yqcC (Uncharacterized protein YqcC), Escherichia coli

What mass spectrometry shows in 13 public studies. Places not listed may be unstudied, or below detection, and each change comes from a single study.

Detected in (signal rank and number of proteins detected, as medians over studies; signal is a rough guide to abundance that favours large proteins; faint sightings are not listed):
cultured cells  rank 1000 of 1900 (11 studies, middle half 870 to 1300)
cultured cells (Escherichia coli with Escherichia virus T7)  rank 1600 of 2700 (1 study)

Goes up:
evolved K4Me1 vs K4e parental strain, during mevalonate production — engineered formatotrophic Escherichia coli K4 strains carrying the mevalonate pathway plasmid — 2.8x (n=4)